**A0A3Q2TZ57 (Ig-like domain-containing protein) in Gallus gallus**

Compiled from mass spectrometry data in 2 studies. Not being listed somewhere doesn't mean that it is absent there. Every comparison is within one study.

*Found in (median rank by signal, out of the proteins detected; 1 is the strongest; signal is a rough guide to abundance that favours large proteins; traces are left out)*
blood plasma	#79 of 160 (1 study)

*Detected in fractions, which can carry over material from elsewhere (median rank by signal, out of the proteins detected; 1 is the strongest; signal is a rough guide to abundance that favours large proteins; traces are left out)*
egg yolk, extracellular vesicles	#34 of 490 (1 study)

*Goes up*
blood plasma of broiler chickens; severe necrotic enteritis vs control: 1.5x (n=9)